## pah, Phe-4-monooxygenase in Danio rerio [Q7SYH6]

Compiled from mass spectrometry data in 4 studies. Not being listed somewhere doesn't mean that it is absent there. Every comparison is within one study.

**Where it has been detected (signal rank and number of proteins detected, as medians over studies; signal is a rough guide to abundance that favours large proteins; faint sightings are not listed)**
- liver  #110 of 3000 (2 studies, 91 to 120)
- larva  #710 of 6000 (1 study)
- larval trunk  #2000 of 5700 (1 study)